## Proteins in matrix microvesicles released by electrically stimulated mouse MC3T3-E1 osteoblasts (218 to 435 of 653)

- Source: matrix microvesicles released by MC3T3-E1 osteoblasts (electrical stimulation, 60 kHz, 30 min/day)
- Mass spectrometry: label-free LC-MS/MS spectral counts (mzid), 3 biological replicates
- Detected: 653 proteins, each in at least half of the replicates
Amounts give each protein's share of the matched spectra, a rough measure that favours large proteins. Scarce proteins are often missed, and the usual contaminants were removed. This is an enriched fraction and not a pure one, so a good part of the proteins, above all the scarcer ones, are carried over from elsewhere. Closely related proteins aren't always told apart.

- Panx3, Pannexin-3 [Q8CEG0]; 640 ppm, usual location: cell membrane and endoplasmic reticulum
- Capzb, F-actin-capping protein subunit beta [A2AMW0]; 640 ppm
- Rac1, RAS-related C3 botulinum substrate 1, isoform CRA_a [Q3TLP8]; 640 ppm
- Fasn, Fatty acid synthase [P19096]; 640 ppm, usual location: cytoplasm and melanosome
- Pygl, Glycogen phosphorylase, liver form [Q9ET01]; 640 ppm, usual location: cytoplasm and cytosol
- Ddx42, ATP-dependent RNA helicase DDX42 [Q810A7]; 640 ppm, usual location: cytoplasm and nucleus
- Ctsk, Cathepsin K [P55097]; 640 ppm, usual location: lysosome and secreted
- Cd81, CD81 antigen [P35762]; 640 ppm, usual location: cell membrane and basolateral cell membrane
- Vdac1, Non-selective voltage-gated ion channel VDAC1 [Q60932]; 630 ppm, usual location: mitochondrion and cell membrane
- Nme2, Nucleoside diphosphate kinase B [Q01768]; 630 ppm, seen in 2 of 3, usual location: cytoplasm and cell projection
- Actn4, Alpha-actinin-4 [A0A1L1SV25]; 630 ppm, seen in 2 of 3
- Cbx1, Chromobox protein homolog 1 [P83917]; 600 ppm, usual location: nucleus
- Tcp1, T-complex protein 1 subunit alpha [P11983]; 600 ppm, usual location: cytoplasm and cytosol
- Cct5, T-complex protein 1 subunit epsilon [P80316]; 600 ppm, usual location: cytoplasm and cytoskeleton
- Fbn1, Fibrillin-1 [Q61554]; 600 ppm, usual location: secreted and extracellular space
- Rps27a, Ubiquitin-ribosomal protein eS31 fusion protein [P62983]; 600 ppm, seen in 2 of 3, usual location: cytoplasm and nucleus
- Anp32a, Acidic leucine-rich nuclear phosphoprotein 32 family member A [O35381]; 600 ppm, usual location: nucleus and cytoplasm
- Rap1b, Ras-related protein Rap-1b [Q99JI6]; 600 ppm, usual location: cell membrane and cytoplasm
- Fbln5, Fibulin-5 [A0A1Y7VJW9]; 600 ppm
- Clic1, Chloride intracellular channel protein 1 [Q9Z1Q5]; 600 ppm, usual location: nucleus and cytoplasm
- Fat1, FAT atypical cadherin 1 [A0A1L1SQU7]; 600 ppm
- Cct3, T-complex protein 1 subunit gamma [E9Q133]; 600 ppm
- Gpi, Glucose-6-phosphate isomerase [P06745]; 600 ppm, usual location: cytoplasm and secreted
- Rps8, Small ribosomal subunit protein eS8 [P62242]; 600 ppm, usual location: cytoplasm and membrane
- Timp2, Metalloproteinase inhibitor 2 [Q6PI17]; 600 ppm
- Tmem119, Transmembrane protein 119 [Q8R138]; 600 ppm, usual location: cell membrane and cytoplasm
- Plec, Plectin [E9Q3W4]; 590 ppm
- Rnase4, Ribonuclease 4 [Q8C7E4]; 590 ppm
- Lox, Protein-lysine 6-oxidase [P28301]; 560 ppm, usual location: secreted and extracellular space
- Phex, Phosphate-regulating neutral endopeptidase PHEX [P70669]; 560 ppm, usual location: cell membrane
- Igfbp5, Insulin-like growth factor-binding protein 5 [Q07079]; 560 ppm, usual location: secreted and cytoplasm
- Rab11b, Ras-related protein Rab-11B [P46638]; 560 ppm, usual location: recycling endosome membrane and cytoplasmic vesicle
- Eif3d, Eukaryotic translation initiation factor 3 subunit D [O70194]; 560 ppm, usual location: cytoplasm
- Cct2, T-complex protein 1 subunit beta [P80314]; 560 ppm, usual location: cytoplasm
- Ywhag, 14-3-3 protein gamma [P61982]; 560 ppm, usual location: cytoplasm and cytosol
- Gna11, Guanine nucleotide-binding protein subunit alpha-11 [P21278]; 560 ppm, usual location: cell membrane and cytoplasm
- Rab1a, RAB1A, member RAS oncogene family [Q5SW88]; 560 ppm
- Lamp2, Lysosome-associated membrane glycoprotein 2 [P17047]; 560 ppm, usual location: lysosome and endosome membrane
- Rhoc, Rho-related GTP-binding protein RhoC [Q62159]; 560 ppm, usual location: cell membrane and cleavage furrow
- Rack1, Small ribosomal subunit protein RACK1 [P68040]; 550 ppm, usual location: cell membrane and cytoplasm
- Slc44a1, Choline transporter-like protein 1 [A2AMH4]; 550 ppm
- Nap1l1, Nucleosome assembly protein 1-like 1 [Q8BSH9]; 550 ppm, seen in 2 of 3
- Ehd4, EH domain-containing protein 4 [Q9EQP2]; 550 ppm, usual location: early endosome membrane and recycling endosome membrane
- Acly, ATP-citrate synthase [Q3V117]; 550 ppm
- Myo1b, Unconventional myosin-Ib [P46735]; 550 ppm
- Nucks1, Nuclear ubiquitous casein and cyclin-dependent kinase substrate 1 [Q80XU3]; 550 ppm, usual location: nucleus and chromosome
- Rangap1, Ran GTPase-activating protein 1 [P46061]; 550 ppm, usual location: cytoplasm and nucleus
- Ntn1, Netrin-1 [O09118]; 550 ppm, usual location: secreted and cytoplasm
- Fscn1, Fascin [Q61553]; 550 ppm, usual location: cytoplasm and cytosol
- Slc3a2, Amino acid transporter heavy chain SLC3A2 [P10852]; 550 ppm, usual location: apical cell membrane and cell membrane
- Arhgdia, Rho GDP-dissociation inhibitor 1 [Q99PT1]; 510 ppm, usual location: cytoplasm
- Fbln1, Fibulin-1 [Q08879]; 510 ppm, usual location: secreted and extracellular space
- Supt16, Suppressor of Ty 16 [G3X956]; 510 ppm
- Ywhaz, 14-3-3 protein zeta/delta [P63101]; 510 ppm, usual location: cytoplasm and melanosome
- Cct6a, T-complex protein 1 subunit zeta [P80317]; 510 ppm, usual location: cytoplasm
- H2ac20, Histone H2A type 2-C [Q64523]; 510 ppm, usual location: nucleus and chromosome
- Btf3l4, Transcription factor BTF3 homolog 4 [Q9CQH7]; 510 ppm
- Snrpd2, Small nuclear ribonucleoprotein Sm D2 [P62317]; 510 ppm, usual location: cytoplasm and cytosol
- Psma6, Proteasome subunit alpha type-6 [Q9QUM9]; 510 ppm, usual location: cytoplasm and nucleus
- Ppic, Peptidyl-prolyl cis-trans isomerase C [P30412]; 510 ppm, usual location: cytoplasm
- Vat1, Synaptic vesicle membrane protein VAT-1 homolog [Q62465]; 510 ppm, usual location: cytoplasm and mitochondrion
- Cct8, T-complex protein 1 subunit theta [H3BL49]; 510 ppm
- Eif3m, Eukaryotic translation initiation factor 3 subunit M [A2A702]; 510 ppm
- Wdr1, WD repeat-containing protein 1 [O88342]; 510 ppm, usual location: cytoplasm and cytoskeleton
- Clint1, Clathrin interactor 1 [Q5SUH7]; 510 ppm
- Myo1c, Unconventional myosin-Ic [Q9WTI7]; 510 ppm, usual location: cytoplasm and nucleus
- Eprs1, Bifunctional glutamate/proline--tRNA ligase [Q8CGC7]; 510 ppm, usual location: cytoplasm and cytosol
- Eif3l, Eukaryotic translation initiation factor 3 subunit L [Q8QZY1]; 510 ppm, usual location: cytoplasm
- Vdac2, Voltage-dependent anion-selective channel protein 2 [G3UX26]; 500 ppm, seen in 2 of 3
- Gnb2, Guanine nucleotide-binding protein G(I)/G(S)/G(T) subunit beta-2 [E9QKR0]; 480 ppm
- Ssc5d, Soluble scavenger receptor cysteine-rich domain-containing protein SSC5D [Q8BV57]; 480 ppm, usual location: secreted and cytoplasm
- Thbs3, Thrombospondin-3 [E9PWF0]; 470 ppm
- Cpne1, Copine-1 [Q8C166]; 470 ppm, usual location: nucleus and cytoplasm
- Col2a1, Collagen alpha-1(II) chain [P28481]; 470 ppm, usual location: secreted and extracellular space
- Flot1, Flotillin-1 [G3UYU4]; 470 ppm
- Prelp, Prolargin [Q9JK53]; 470 ppm, usual location: secreted and extracellular space
- Cd109, CD109 antigen [Q8R422]; 470 ppm, usual location: cell membrane
- Eif5, Eukaryotic translation initiation factor 5 [Q8BVV6]; 470 ppm
- Cdc42, Cell division control protein 42 homolog [P60766]; 470 ppm, usual location: cell membrane and midbody
- Tubb1, Tubulin beta-1 chain [A2AQ07]; 470 ppm, usual location: cytoplasm and cytoskeleton
- Rps9, 40S ribosomal protein S9 [F7CJS8]; 470 ppm
- Lrrc17, Leucine-rich repeat-containing protein 17 [Q9CXD9]; 470 ppm, usual location: secreted and extracellular space
- Capza2, F-actin-capping protein subunit alpha-2 [P47754]; 470 ppm
- F13a1, Coagulation factor XIII A chain [Q8BH61]; 470 ppm, usual location: cytoplasm and secreted
- Rps2, 40S ribosomal protein S2 [D3YVC1]; 470 ppm
- Itga3, Integrin alpha-3 [Q62470]; 470 ppm, usual location: cell membrane and cell projection
- Rpl7, Large ribosomal subunit protein uL30 [P14148]; 470 ppm, usual location: cytoplasm
- Cpne3, Copine-3 [Q8BT60]; 470 ppm, usual location: nucleus and cytoplasm
- Gars1, Glycine--tRNA ligase [Q9CZD3]; 470 ppm, usual location: cytoplasm and mitochondrion
- Niban1, Protein Niban 1 [Q3UW53]; 460 ppm, seen in 2 of 3, usual location: cytoplasm and membrane
- Podn, Podocan [Q7TQ62]; 430 ppm, usual location: secreted and extracellular space
- Amy1, Alpha-amylase 1 [P00687]; 430 ppm, usual location: secreted
- Stk24, Serine/threonine-protein kinase 24 [Q99KH8]; 430 ppm, usual location: cytoplasm and nucleus
- Cd63, CD63 antigen [P41731]; 430 ppm, usual location: cell membrane and lysosome
- Metap2, Methionine aminopeptidase 2 [O08663]; 430 ppm, usual location: cytoplasm
- Ppt1, Palmitoyl-protein thioesterase 1 [O88531]; 430 ppm, usual location: lysosome and secreted
- Pdap1, 28 kDa heat- and acid-stable phosphoprotein [Q3UHX2]; 430 ppm
- Ppp1r12a, Protein phosphatase 1 regulatory subunit 12A [Q9DBR7]; 430 ppm, usual location: cytoplasm and cytoskeleton
- Ywhah, 14-3-3 protein eta [P68510]; 430 ppm, usual location: cytoplasm
- Ehd2, EH domain-containing protein 2 [Q8BH64]; 430 ppm, usual location: cell membrane and membrane
- Gnas, Guanine nucleotide-binding protein G(s) subunit alpha isoforms short [P63094]; 430 ppm, usual location: cell membrane
- Cfb, Complement factor B [P04186]; 430 ppm, usual location: secreted and cell surface
- Psmd11, 26S proteasome non-ATPase regulatory subunit 11 [Q8BG32]; 430 ppm
- Eif5a, Eukaryotic translation initiation factor 5A-1 [P63242]; 430 ppm, usual location: cytoplasm and nucleus
- Ppib, Peptidyl-prolyl cis-trans isomerase B [P24369]; 430 ppm, usual location: endoplasmic reticulum and melanosome
- Rps3, 40S ribosomal protein S3 [D3YV43]; 430 ppm
- Tubb4b, Tubulin beta-4B chain [P68372]; 430 ppm, usual location: cytoplasm and cytoskeleton
- Rpl10a, Ribosomal protein [A0A3B2WDD2]; 430 ppm
- Cap1, Adenylyl cyclase-associated protein 1 [P40124]; 430 ppm, usual location: cell membrane
- Nt5e, 5'-nucleotidase [Q61503]; 430 ppm, usual location: cell membrane
- Qsox1, Sulfhydryl oxidase 1 [Q8BND5]; 430 ppm, usual location: Golgi and secreted
- Rab5c, Ras-related protein Rab-5C [P35278]; 420 ppm, usual location: cell membrane and early endosome membrane
- Set, Protein SET [A2BE93]; 420 ppm
- Ecm2, Extracellular matrix protein 2 [Q5FW85]; 420 ppm, usual location: secreted and extracellular space
- Cbx3, Cbx3 protein [Q9DCC5]; 420 ppm
- Ass1, Argininosuccinate synthase [P16460]; 390 ppm, usual location: cytoplasm and cytosol
- Lgmn, Legumain [O89017]; 390 ppm, usual location: lysosome
- Sparcl1, SPARC-like protein 1 [P70663]; 390 ppm, seen in 2 of 3, usual location: secreted and extracellular space
- Asah1, Acid ceramidase [Q9WV54]; 390 ppm, usual location: lysosome and secreted
- Pcbp1, Poly(rC)-binding protein 1 [P60335]; 390 ppm, usual location: nucleus and cytoplasm
- Snrpd3, Small nuclear ribonucleoprotein Sm D3 [P62320]; 390 ppm, usual location: cytoplasm and cytosol
- Sgms2, Phosphatidylcholine:ceramide cholinephosphotransferase 2 [Q9D4B1]; 390 ppm, usual location: cell membrane and Golgi
- Lgals1, Galectin-1 [P16045]; 380 ppm, usual location: secreted and extracellular space
- Igf2r, Cation-independent mannose-6-phosphate receptor [Q07113]; 380 ppm, usual location: Golgi and endosome membrane
- H1-2, Histone H1.2 [P15864]; 380 ppm, usual location: nucleus and chromosome
- Purb, Transcriptional regulator protein Pur-beta [O35295]; 380 ppm, usual location: nucleus
- Snrpb, Small nuclear ribonucleoprotein-associated protein B [P27048]; 380 ppm, usual location: cytoplasm and cytosol
- Rps16, Small ribosomal subunit protein uS9 [P14131]; 380 ppm, usual location: cytoplasm and nucleus
- Rps3a, Small ribosomal subunit protein eS1 [P97351]; 380 ppm, usual location: cytoplasm and nucleus
- Rpl7a, Large ribosomal subunit protein eL8 [P12970]; 380 ppm, usual location: cytoplasm
- Uba1, Ubiquitin-like modifier-activating enzyme 1 [Q02053]; 380 ppm, seen in 2 of 3, usual location: cytoplasm and mitochondrion
- Eif3f, Eukaryotic translation initiation factor 3 subunit F [Q9DCH4]; 380 ppm, usual location: cytoplasm
- Rpl3, Large ribosomal subunit protein uL3 [P27659]; 380 ppm, usual location: nucleus and nucleolus
- Rtn4, Reticulon-4 [Q99P72]; 380 ppm, usual location: endoplasmic reticulum and cell membrane
- Ptges3, Prostaglandin E synthase 3 [D3Z7C6]; 380 ppm
- Ddb1, DNA damage-binding protein 1 [Q3U1J4]; 380 ppm, usual location: cytoplasm and nucleus
- Hexa, Beta-hexosaminidase subunit alpha [P29416]; 380 ppm, usual location: lysosome
- C1ra, Complement C1r-A subcomponent [Q8CG16]; 380 ppm, usual location: secreted and cell surface
- Plxnb2, Plexin-B2 [B2RXS4]; 380 ppm, usual location: cell membrane
- Ddah1, Dimethylarginine dimethylaminohydrolase 1, isoform CRA_a [D3YU15]; 380 ppm
- Snrpd1, Small nuclear ribonucleoprotein Sm D1 [P62315]; 380 ppm, usual location: cytoplasm and cytosol
- Rap1a, Ras-related protein Rap-1A [P62835]; 380 ppm, seen in 2 of 3, usual location: cell membrane and cell junction
- Ddx39b, Spliceosome RNA helicase Ddx39b [Q9Z1N5]; 350 ppm, usual location: nucleus and cytoplasm
- Nudc, Nuclear migration protein nudC [O35685]; 350 ppm, seen in 2 of 3, usual location: cytoplasm and cytoskeleton
- Myof, Myoferlin [E9Q390]; 350 ppm
- Ppp1ca, Serine/threonine-protein phosphatase PP1-alpha catalytic subunit [P62137]; 340 ppm, seen in 2 of 3, usual location: cytoplasm and nucleus
- Actr3, Actin-related protein 3 [Q99JY9]; 340 ppm, usual location: cytoplasm and cytoskeleton
- Rpl12, Large ribosomal subunit protein uL11 [P35979]; 340 ppm, usual location: cytoplasm
- Psma4, Proteasome subunit alpha type-4 [Q9R1P0]; 340 ppm, usual location: cytoplasm and nucleus
- Ctsb, Cathepsin B [P10605]; 340 ppm, usual location: lysosome and melanosome
- Thbs4, Thrombospondin-4 [Q9Z1T2]; 340 ppm, usual location: endoplasmic reticulum and sarcoplasmic reticulum
- Snrpe, Small nuclear ribonucleoprotein E [E9Q4F4]; 340 ppm
- Npc2, NPC intracellular cholesterol transporter 2 [Q9Z0J0]; 340 ppm, usual location: secreted and endoplasmic reticulum
- Rpl18, 60S ribosomal protein L18 [A0A1B0GSA8]; 340 ppm
- Rbm8a, RNA-binding protein 8A [A0A0G2JFX7]; 340 ppm
- Hnrnpc, Heterogeneous nuclear ribonucleoproteins C1/C2 [Q9Z204]; 340 ppm, usual location: nucleus
- Tg, Thyroglobulin [O08710]; 340 ppm, usual location: secreted
- Plod3, Multifunctional procollagen lysine hydroxylase and glycosyltransferase LH3 [Q9R0E1]; 340 ppm, usual location: rough endoplasmic reticulum and endoplasmic reticulum
- Trim47, E3 ubiquitin-protein ligase TRIM47 [Q8C0E3]; 340 ppm, usual location: cytoplasm and nucleus
- Pacsin2, Protein kinase C and casein kinase substrate in neurons protein 2 [Q9WVE8]; 340 ppm, usual location: cytoplasm and cytoskeleton
- Pabpc1, Polyadenylate-binding protein 1 [P29341]; 340 ppm, usual location: cytoplasm and stress granule
- Mdh1, Malate dehydrogenase, cytoplasmic [P14152]; 340 ppm, usual location: cytoplasm and cytosol
- Rpl5, Large ribosomal subunit protein uL18 [P47962]; 340 ppm, usual location: cytoplasm and nucleus
- Flnc, Filamin-C [Q8VHX6]; 340 ppm, usual location: cytoplasm and membrane
- Vps4b, Vacuolar protein sorting-associated protein 4B [P46467]; 340 ppm, usual location: late endosome membrane
- Fkbp9, Peptidyl-prolyl cis-trans isomerase FKBP9 [Q9Z247]; 340 ppm, usual location: endoplasmic reticulum
- Ahcyl1, S-adenosylhomocysteine hydrolase-like protein 1 [Q80SW1]; 340 ppm, usual location: endoplasmic reticulum and cytoplasm
- Fkbp10, Peptidyl-prolyl cis-trans isomerase FKBP10 [Q61576]; 340 ppm, usual location: endoplasmic reticulum
- C1s1, Complement C1s-1 subcomponent [Q8CG14]; 340 ppm, seen in 2 of 3, usual location: secreted and cell surface
- Septin2, Septin-2 [P42208]; 340 ppm, seen in 2 of 3, usual location: cytoplasm and cytoskeleton
- Srpx2, Sushi repeat-containing protein SRPX2 [Q8R054]; 300 ppm, usual location: secreted and cytoplasm
- Gpc4, Glypican-4 [P51655]; 300 ppm, usual location: cell membrane and secreted
- Eif4a1, Eukaryotic initiation factor 4A-I [P60843]; 300 ppm, seen in 2 of 3, usual location: cytoplasm and perinuclear region
- Hnrnpa3, Heterogeneous nuclear ribonucleoprotein A3 [Q8BG05]; 300 ppm, usual location: nucleus
- Psmd6, 26S proteasome non-ATPase regulatory subunit 6 [Q99JI4]; 300 ppm
- Ap3b1, AP-3 complex subunit beta-1 [Q9Z1T1]; 300 ppm, usual location: cytoplasmic vesicle and clathrin-coated vesicle membrane
- Ftl1, Ferritin [A0A1B0GR60]; 300 ppm
- Ilk, Scaffold protein ILK [O55222]; 300 ppm, usual location: cell junction and focal adhesion
- Cacybp, Calcyclin-binding protein [Q9CXW3]; 300 ppm, usual location: nucleus and cytoplasm
- Rnaset2b, Ribonuclease T2-B [A0A338P7E3]; 300 ppm, seen in 2 of 3
- Ptn, Pleiotrophin [Q3UZI5]; 300 ppm
- Smpdl3b, Acid sphingomyelinase-like phosphodiesterase 3b [P58242]; 300 ppm, usual location: secreted and cell membrane
- Masp1, Mannan-binding lectin serine peptidase 1, isoform CRA_a [A0A2R8VHR3]; 300 ppm
- Dlst, Dihydrolipoyllysine-residue succinyltransferase component of 2-oxoglutarate dehydrogenase complex, mitochondrial [Q9D2G2]; 300 ppm, usual location: mitochondrion and nucleus
- Clic4, Chloride intracellular channel protein 4 [Q9QYB1]; 300 ppm, usual location: cytoplasm and cytoskeleton
- Tspan6, Tetraspanin [Q99L96]; 300 ppm
- Rps6, Small ribosomal subunit protein eS6 [P62754]; 300 ppm, usual location: cytoplasm and nucleus
- Anp32e, Acidic leucine-rich nuclear phosphoprotein 32 family member E [E9PZF5]; 300 ppm
- Cavin1, Caveolae-associated protein 1 [O54724]; 300 ppm, usual location: membrane and caveola
- Lipa, Lysosomal acid lipase/cholesteryl ester hydrolase [Q9Z0M5]; 300 ppm, usual location: lysosome
- Rps13, 40S ribosomal protein S13 [Q921R2]; 300 ppm
- Cad, CAD protein [E9QAI5]; 300 ppm
- Timp1, Metalloproteinase inhibitor 1 [P12032]; 300 ppm, usual location: secreted
- Mmp14, Matrix metalloproteinase-14 [P53690]; 300 ppm, usual location: cell membrane and melanosome
- Plbd2, Putative phospholipase B-like 2 [Q3TCN2]; 300 ppm, usual location: lysosome
- Ctsh, Pro-cathepsin H [P49935]; 300 ppm, seen in 2 of 3, usual location: lysosome
- Arl8b, ADP-ribosylation factor-like protein 8B [Q9CQW2]; 300 ppm, usual location: late endosome membrane and lysosome
- Lamp1, Lysosome-associated membrane glycoprotein 1 [P11438]; 300 ppm, usual location: lysosome and endosome membrane
- Osbp, Oxysterol-binding protein 1 [Q3B7Z2]; 300 ppm, usual location: cytoplasm and cytosol
- Ganab, Neutral alpha-glucosidase AB [Q8BHN3]; 300 ppm, usual location: endoplasmic reticulum and Golgi
- Arf4, ADP-ribosylation factor 4 [P61750]; 300 ppm, usual location: Golgi and membrane
- Myadm, Myeloid-associated differentiation marker [O35682]; 300 ppm, usual location: membrane
- Glipr2, Golgi-associated plant pathogenesis-related protein 1 [Q9CYL5]; 300 ppm, usual location: Golgi
- Niban2, Protein Niban 2 [Q8R1F1]; 300 ppm, seen in 2 of 3, usual location: cytoplasm and cytosol
- Gstm1, Glutathione S-transferase Mu 1 [P10649]; 300 ppm, seen in 2 of 3, usual location: cytoplasm
- Atp2b4, Plasma membrane calcium-transporting ATPase 4 [Q6Q477]; 260 ppm, seen in 2 of 3, usual location: membrane and cell projection
- Eif3h, Eukaryotic translation initiation factor 3 subunit H [Q91WK2]; 260 ppm, usual location: cytoplasm
- Cpb2, Carboxypeptidase B2 [Q9JHH6]; 260 ppm, usual location: secreted
- Snrpg, Small nuclear ribonucleoprotein G [P62309]; 260 ppm, usual location: cytoplasm and cytosol
- Rpl22, Large ribosomal subunit protein eL22 [P67984]; 260 ppm, usual location: cytoplasm
- Psmc5, 26S proteasome regulatory subunit 8 [Q8K1K2]; 260 ppm
- Kras, GTPase KRas [P32883]; 260 ppm, usual location: cell membrane and endomembrane system
- Actr2, Actin-related protein 2 [P61161]; 260 ppm, usual location: cytoplasm and cytoskeleton
- Dlg1, Disks large homolog 1 [H7BWY4]; 260 ppm
- Vdac3, Voltage-dependent anion-selective channel protein 3 [J3QMG3]; 260 ppm
- Pdgfc, Platelet-derived growth factor C [Q8CI19]; 260 ppm, usual location: cytoplasm and cytosol
- Fus, RNA-binding protein FUS [G3UXT7]; 260 ppm
- Tspan14, Tetraspanin-14 [Q8QZY6]; 260 ppm, usual location: cell membrane